Title: Pseudomonas aeruginosa PA1530, Transmembrane protein

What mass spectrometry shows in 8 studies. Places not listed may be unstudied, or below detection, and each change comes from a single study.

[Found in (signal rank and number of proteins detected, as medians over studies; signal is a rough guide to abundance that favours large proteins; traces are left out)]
cultured cells (Pseudomonas aeruginosa with Pseudomonas phage WCHPA-P1) | rank 800 of 3400 (1 study)
cultured cells | rank 1700 of 3500 (6 studies, 900 to 2200)
cultured cells (Pseudomonas aeruginosa with Pseudomonas phage phiKZ) | rank 1700 of 3000 (2 studies, 1500 to 1800)

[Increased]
Pseudomonas aeruginosa clinical isolate LESB58 grown in cation-adjusted Mueller-Hinton broth | hydrogen peroxide (2 h) vs untreated 2 h control | 3.3× (n=4)
Pseudomonas aeruginosa clinical isolate LESB58 grown in cation-adjusted Mueller-Hinton broth | carbenicillin (4 h) vs untreated 4 h control | 3.5× (n=4)

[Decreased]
Pseudomonas aeruginosa cultured in LB medium to early stationary phase | oxaborole-resistant mutant 5 vs wild type | 4.6× (n=4)
Pseudomonas aeruginosa cultured in LB medium to early stationary phase | oxaborole-resistant mutant 7 vs wild type | 4× (n=4)
Pseudomonas aeruginosa cultured in LB medium to early stationary phase | oxaborole-resistant mutant 10 vs wild type | 3.7× (n=4)
Pseudomonas aeruginosa cultured in LB medium to early stationary phase | oxaborole-resistant mutant 11 vs wild type | 6.8× (n=4)